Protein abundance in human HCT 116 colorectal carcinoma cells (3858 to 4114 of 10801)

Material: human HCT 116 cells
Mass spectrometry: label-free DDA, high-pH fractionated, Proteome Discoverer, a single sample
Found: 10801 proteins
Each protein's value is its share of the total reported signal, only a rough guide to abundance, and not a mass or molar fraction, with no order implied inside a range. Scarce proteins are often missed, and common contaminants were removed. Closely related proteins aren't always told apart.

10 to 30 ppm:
gene	accession	protein_name
ABI2	Q9NYB9	Abl interactor 2
ACAD10	Q6JQN1	Acyl-CoA dehydrogenase family member 10
ADAM17	P78536	Disintegrin and metalloproteinase domain-containing protein 17
AGAP3	Q96P47	Arf-GAP with GTPase, ANK repeat and PH domain-containing protein 3
AJUBA	Q96IF1	LIM domain-containing protein ajuba
ALG5	Q9Y673	Dolichyl-phosphate beta-glucosyltransferase
ANAPC4	Q9UJX5	Anaphase-promoting complex subunit 4
ANO6	Q4KMQ2	Anoctamin-6
APAF1	O14727	Apoptotic protease-activating factor 1
APOO	Q9BUR5	MICOS complex subunit MIC26
ARHGEF11	O15085	Rho guanine nucleotide exchange factor 11
ARID4B	Q4LE39	AT-rich interactive domain-containing protein 4B
ARL2BP	Q9Y2Y0	ADP-ribosylation factor-like protein 2-binding protein
ARRB2	P32121	Beta-arrestin-2
ASCC1	Q8N9N2	Activating signal cointegrator 1 complex subunit 1
ASXL2	Q76L83	Putative Polycomb group protein ASXL2
ATG7	O95352	Ubiquitin-like modifier-activating enzyme ATG7
ATG9A	Q7Z3C6	Autophagy-related protein 9A
ATP13A3	Q9H7F0	Polyamine-transporting ATPase 13A3
ATPAF1	Q5TC12	ATP synthase mitochondrial F1 complex assembly factor 1
BABAM1	Q9NWV8	BRISC and BRCA1-A complex member 1
BABAM2	Q9NXR7	BRISC and BRCA1-A complex member 2
BCR	P11274	Breakpoint cluster region protein
BDH1	Q02338	D-beta-hydroxybutyrate dehydrogenase, mitochondrial
BRD7	Q9NPI1	Bromodomain-containing protein 7
C11orf68	Q9H3H3	UPF0696 protein C11orf68
C17orf75	Q9HAS0	Protein Njmu-R1
C8orf82	Q6P1X6	UPF0598 protein C8orf82
CANT1	Q8WVQ1	Soluble calcium-activated nucleotidase 1
CARHSP1	Q9Y2V2	Calcium-regulated heat-stable protein 1
CCDC88A	Q3V6T2	Girdin
CCDC93	Q567U6	Coiled-coil domain-containing protein 93
CD320	Q9NPF0	CD320 antigen
CDC37L1	Q7L3B6	Hsp90 co-chaperone Cdc37-like 1
CENPC	Q03188	Centromere protein C
CEP104	O60308	Centrosomal protein of 104 kDa
CEP192	Q8TEP8	Centrosomal protein of 192 kDa
CEP250	Q9BV73	Centrosome-associated protein CEP250
CHD7	Q9P2D1	Chromodomain-helicase-DNA-binding protein 7
CHMP6	Q96FZ7	Charged multivesicular body protein 6
CHMP7	Q8WUX9	Charged multivesicular body protein 7
CHRAC1	Q9NRG0	Chromatin accessibility complex protein 1
CHST14	Q8NCH0	Carbohydrate sulfotransferase 14
CIZ1	Q9ULV3	Cip1-interacting zinc finger protein
CLPTM1L	Q96KA5	Lipid scramblase CLPTM1L
CNOT11	Q9UKZ1	CCR4-NOT transcription complex subunit 11
COG6	Q9Y2V7	Conserved oligomeric Golgi complex subunit 6
COL4A2	P08572	Collagen alpha-2(IV) chain
COMMD3	Q9UBI1	COMM domain-containing protein 3
CRYBG3	Q68DQ2	Very large A-kinase anchor protein
CSNK1D	P48730	Casein kinase I isoform delta
CSRP2	Q16527	Cysteine and glycine-rich protein 2
CSTF2T	Q9H0L4	Cleavage stimulation factor subunit 2 tau variant
CUL7	Q14999	Cullin-7
CXADR	P78310	Coxsackievirus and adenovirus receptor
CXXC1	Q9P0U4	CXXC-type zinc finger protein 1
DBT	P11182	Lipoamide acyltransferase component of branched-chain alpha-keto acid dehydrogenase complex, mitochondrial
DDX59	Q5T1V6	Probable ATP-dependent RNA helicase DDX59
DENND10	Q8TCE6	DENN domain-containing protein 10
DERL1	Q9BUN8	Derlin-1
DHRS4	Q9BTZ2	Dehydrogenase/reductase SDR family member 4
DPM3	Q9P2X0	Dolichol-phosphate mannosyltransferase subunit 3
DROSHA	Q9NRR4	Ribonuclease 3
DSCC1	Q9BVC3	Sister chromatid cohesion protein DCC1
ENG	P17813	Endoglin
ENSA	O43768	Alpha-endosulfine
EP300	Q09472	Histone acetyltransferase p300
EPDR1	Q9UM22	Mammalian ependymin-related protein 1
ERAP1	Q9NZ08	Endoplasmic reticulum aminopeptidase 1
ERCC3	P19447	General transcription and DNA repair factor IIH helicase/translocase subunit XPB
ETNK1	Q9HBU6	Ethanolamine kinase 1
EXOC6B	Q9Y2D4	Exocyst complex component 6B
EYA3	Q99504	Protein phosphatase EYA3
FAM111B	Q6SJ93	Serine protease FAM111B
FARP1	Q9Y4F1	FERM, ARHGEF and pleckstrin domain-containing protein 1
FNBP1L	Q5T0N5	Formin-binding protein 1-like
GFM2	Q969S9	Ribosome-releasing factor 2, mitochondrial
GINS3	Q9BRX5	DNA replication complex GINS protein PSF3
GLA	P06280	Alpha-galactosidase A
GLTP	Q9NZD2	Glycolipid transfer protein
GNG10	P50151	Guanine nucleotide-binding protein G(I)/G(S)/G(O) subunit gamma-10
GOSR2	O14653	Golgi SNAP receptor complex member 2
GPN1	Q9HCN4	GPN-loop GTPase 1
GPN3	Q9UHW5	GPN-loop GTPase 3
GPX4	P36969	Phospholipid hydroperoxide glutathione peroxidase GPX4
HABP2	Q14520	Factor VII-activating protease
HAUS5	O94927	HAUS augmin-like complex subunit 5
HDAC6	Q9UBN7	Protein deacetylase HDAC6
HECTD3	Q5T447	E3 ubiquitin-protein ligase HECTD3
HIF1AN	Q9NWT6	Hypoxia-inducible factor 1-alpha inhibitor
HOMER1	Q86YM7	Homer protein homolog 1
HSPA2	P54652	Heat shock-related 70 kDa protein 2
HTT	P42858	Huntingtin
IFIT5	Q13325	Interferon-induced protein with tetratricopeptide repeats 5
IGFBP3	P17936	Insulin-like growth factor-binding protein 3
IMPACT	Q9P2X3	Protein IMPACT
INO80D	Q53TQ3	INO80 complex subunit D
INTS9	Q9NV88	Integrator complex subunit 9
ITPK1	Q13572	Inositol-tetrakisphosphate 1-kinase
JADE3	Q92613	Protein Jade-3
KATNB1	Q9BVA0	Katanin p80 WD40 repeat-containing subunit B1
KIF3A	Q9Y496	Kinesin-like protein KIF3A
LANCL2	Q9NS86	LanC-like protein 2
LHPP	Q9H008	Phospholysine phosphohistidine inorganic pyrophosphate phosphatase
LIN7C	Q9NUP9	Protein lin-7 homolog C
LRIF1	Q5T3J3	Ligand-dependent nuclear receptor-interacting factor 1
LRP1	Q07954	Prolow-density lipoprotein receptor-related protein 1
LRRC1	Q9BTT6	Leucine-rich repeat-containing protein 1
LRRC41	Q15345	Leucine-rich repeat-containing protein 41
MAGT1	Q9H0U3	Dolichyl-diphosphooligosaccharide--protein glycosyltransferase subunit MAGT1
MAP2K7	O14733	Dual specificity mitogen-activated protein kinase kinase 7
MAP4K2	Q12851	Mitogen-activated protein kinase kinase kinase kinase 2
MAPK13	O15264	Mitogen-activated protein kinase 13
MAPKAPK3	Q16644	MAP kinase-activated protein kinase 3
MARCHF5	Q9NX47	E3 ubiquitin-protein ligase MARCHF5
MARK3	P27448	MAP/microtubule affinity-regulating kinase 3
MBD2	Q9UBB5	Methyl-CpG-binding domain protein 2
MCC	P23508	Colorectal mutant cancer protein
MELK	Q14680	Maternal embryonic leucine zipper kinase
METTL14	Q9HCE5	N(6)-adenosine-methyltransferase non-catalytic subunit METTL14
MFF	Q9GZY8	Mitochondrial fission factor
MICALL1	Q8N3F8	MICAL-like protein 1
MIOS	Q9NXC5	GATOR2 complex protein MIOS
MOCS3	O95396	Adenylyltransferase and sulfurtransferase MOCS3
MRM1	Q6IN84	rRNA methyltransferase 1, mitochondrial
MRPL30	Q8TCC3	Large ribosomal subunit protein uL30m
MRPS14	O60783	Small ribosomal subunit protein uS14m
MRS2	Q9HD23	Magnesium transporter MRS2 homolog, mitochondrial
MYD88	Q99836	Myeloid differentiation primary response protein MyD88
MYO5B	Q9ULV0	Unconventional myosin-Vb
N4BP1	O75113	NEDD4-binding protein 1
NARS2	Q96I59	Asparaginyl-tRNA synthetase
NBEAL2	Q6ZNJ1	Neurobeachin-like protein 2
NCBP3	Q53F19	Nuclear cap-binding protein subunit 3
NDUFA2	O43678	NADH dehydrogenase [ubiquinone] 1 alpha subcomplex subunit 2
NDUFB6	O95139	NADH dehydrogenase [ubiquinone] 1 beta subcomplex subunit 6
NECTIN3	Q9NQS3	Nectin-3
NEK7	Q8TDX7	Serine/threonine-protein kinase Nek7
NFU1	Q9UMS0	NFU1 iron-sulfur cluster scaffold homolog, mitochondrial
NHSL3	Q9P206	NHS-like protein 3
NIN	Q8N4C6	Ninein
NLRX1	Q86UT6	NLR family member X1
NOP10	Q9NPE3	H/ACA ribonucleoprotein complex subunit 3
NOP9	Q86U38	Nucleolar protein 9
NSD1	Q96L73	Histone-lysine N-methyltransferase, H3 lysine-36 specific
NT5DC2	Q9H857	5'-nucleotidase domain-containing protein 2
NT5DC3	Q86UY8	5'-nucleotidase domain-containing protein 3
OARD1	Q9Y530	ADP-ribose glycohydrolase OARD1
OS9	Q13438	Protein OS-9
OSBP2	Q969R2	Oxysterol-binding protein 2
PARP14	Q460N5	Protein mono-ADP-ribosyltransferase PARP14
PARP2	Q9UGN5	Poly [ADP-ribose] polymerase 2
PDCD2	Q16342	Programmed cell death protein 2
PDCD4	Q53EL6	Programmed cell death protein 4
PDE6D	O43924	Retinal rod rhodopsin-sensitive cGMP 3',5'-cyclic phosphodiesterase subunit delta
PDSS2	Q86YH6	All trans-polyprenyl-diphosphate synthase PDSS2
PHC3	Q8NDX5	Polyhomeotic-like protein 3
PIP5K1A	Q99755	Phosphatidylinositol 4-phosphate 5-kinase type-1 alpha
PKMYT1	Q99640	Membrane-associated tyrosine- and threonine-specific cdc2-inhibitory kinase
POGLUT1	Q8NBL1	Protein O-glucosyltransferase 1
POGLUT3	Q7Z4H8	Protein O-glucosyltransferase 3
POLR3G	O15318	DNA-directed RNA polymerase III subunit RPC7
PRKAG1	P54619	5'-AMP-activated protein kinase subunit gamma-1
PRR14L	Q5THK1	Protein PRR14L
PTMA	P06454	Prothymosin alpha
PUDP	Q08623	Pseudouridine-5'-phosphatase
RBFOX2	O43251	RNA binding protein fox-1 homolog 2
RBM7	Q9Y580	RNA-binding protein 7
REEP3	Q6NUK4	Receptor expression-enhancing protein 3
REEP4	Q9H6H4	Receptor expression-enhancing protein 4
RFX1	P22670	MHC class II regulatory factor RFX1
RIDA	P52758	2-iminobutanoate/2-iminopropanoate deaminase
RNF2	Q99496	E3 ubiquitin-protein ligase RING2
RPAP2	Q8IXW5	Putative RNA polymerase II subunit B1 CTD phosphatase RPAP2
RPL26L1	Q9UNX3	Ribosomal protein uL24-like
RPUSD4	Q96CM3	Pseudouridylate synthase RPUSD4, mitochondrial
RRAS	P10301	Ras-related protein R-Ras
RTF2	Q9BY42	Replication termination factor 2
SASS6	Q6UVJ0	Spindle assembly abnormal protein 6 homolog
SDE2	Q6IQ49	Splicing regulator SDE2
SEPTIN3	Q9UH03	Neuronal-specific septin-3
SLC19A1	P41440	Reduced folate transporter
SLC38A10	Q9HBR0	Solute carrier family 38 member 10
SLC44A2	Q8IWA5	Choline transporter-like protein 2
SLC5A6	Q9Y289	Sodium-dependent multivitamin transporter
SLC9A1	P19634	Sodium/hydrogen exchanger 1
SNF8	Q96H20	Vacuolar-sorting protein SNF8
SNX12	Q9UMY4	Sorting nexin-12
SNX18	Q96RF0	Sorting nexin-18
SPAG1	Q07617	Sperm-associated antigen 1
SPAST	Q9UBP0	Spastin
SPC25	Q9HBM1	Kinetochore protein Spc25
SPINT2	O43291	Kunitz-type protease inhibitor 2
SRFBP1	Q8NEF9	Serum response factor-binding protein 1
SRGAP1	Q7Z6B7	SLIT-ROBO Rho GTPase-activating protein 1
SRP19	P09132	Signal recognition particle 19 kDa protein
SSX2IP	Q9Y2D8	Afadin- and alpha-actinin-binding protein
STK3	Q13188	Serine/threonine-protein kinase 3
STK4	Q13043	Serine/threonine-protein kinase 4
STRIP1	Q5VSL9	Striatin-interacting protein 1
TAF1	P21675	Transcription initiation factor TFIID subunit 1
TBC1D24	Q9ULP9	TBC1 domain family member 24
TDP2	O95551	Tyrosyl-DNA phosphodiesterase 2
TFCP2	Q12800	Alpha-globin transcription factor CP2
THYN1	Q9P016	Thymocyte nuclear protein 1
TIAM1	Q13009	Rho guanine nucleotide exchange factor TIAM1
TIGAR	Q9NQ88	Fructose-2,6-bisphosphatase TIGAR
TMEM11	P17152	Transmembrane protein 11, mitochondrial
TMEM131	Q92545	Transmembrane protein 131
TNIP2	Q8NFZ5	TNFAIP3-interacting protein 2
TNS3	Q68CZ2	Tensin-3
TOM1	O60784	Target of Myb1 membrane trafficking protein
TP53BP2	Q13625	Apoptosis-stimulating of p53 protein 2
TRAPPC10	P48553	Trafficking protein particle complex subunit 10
TRAPPC12	Q8WVT3	Trafficking protein particle complex subunit 12
TRIT1	Q9H3H1	tRNA dimethylallyltransferase
TRMT61A	Q96FX7	tRNA (adenine(58)-N(1))-methyltransferase catalytic subunit TRMT61A
TSEN2	Q8NCE0	tRNA-splicing endonuclease subunit Sen2
TSEN34	Q9BSV6	tRNA-splicing endonuclease subunit Sen34
TSSC4	Q9Y5U2	U5 small nuclear ribonucleoprotein TSSC4
TTC5	Q8N0Z6	Tetratricopeptide repeat protein 5
TTC7B	Q86TV6	Tetratricopeptide repeat protein 7B
TTI2	Q6NXR4	TELO2-interacting protein 2
TUT7	Q5VYS8	Terminal uridylyltransferase 7
TWNK	Q96RR1	Twinkle mtDNA helicase
TXNDC9	O14530	Thioredoxin domain-containing protein 9
TXNRD2	Q9NNW7	Thioredoxin reductase 2, mitochondrial
UBE2R2	Q712K3	Ubiquitin-conjugating enzyme E2 R2
UBXN6	Q9BZV1	UBX domain-containing protein 6
UFSP2	Q9NUQ7	Ufm1-specific protease 2
UIMC1	Q96RL1	BRCA1-A complex subunit RAP80
UPP1	Q16831	Uridine phosphorylase 1
URGCP	Q8TCY9	Up-regulator of cell proliferation
URI1	O94763	Unconventional prefoldin RPB5 interactor 1
USP4	Q13107	Ubiquitin carboxyl-terminal hydrolase 4
VEZF1	Q14119	Vascular endothelial zinc finger 1
VIL1	P09327	Villin-1
VKORC1	Q9BQB6	Vitamin K epoxide reductase complex subunit 1
VPS13A	Q96RL7	Intermembrane lipid transfer protein VPS13A
VPS33A	Q96AX1	Vacuolar protein sorting-associated protein 33A
WDR7	Q9Y4E6	WD repeat-containing protein 7
WFS1	O76024	Wolframin
WRN	Q14191	Bifunctional 3'-5' exonuclease/ATP-dependent helicase WRN
YEATS4	O95619	YEATS domain-containing protein 4
YIF1B	Q5BJH7	Protein YIF1B
ZC3H18	Q86VM9	Zinc finger CCCH domain-containing protein 18
ZFHX4	Q86UP3	Zinc finger homeobox protein 4
ZMYND8	Q9ULU4	MYND-type zinc finger-containing chromatin reader ZMYND8
ZNF148	Q9UQR1	Zinc finger protein 148
ZNF281	Q9Y2X9	Zinc finger protein 281
ZNF346	Q9UL40	Zinc finger protein 346
ZNF428	Q96B54	Zinc finger protein 428
ZNF593	O00488	Zinc finger protein 593
ZNF629	Q9UEG4	Zinc finger protein 629
ZNF687	Q8N1G0	Zinc finger protein 687
ZNF830	Q96NB3	Zinc finger protein 830
ZZEF1	O43149	Zinc finger ZZ-type and EF-hand domain-containing protein 1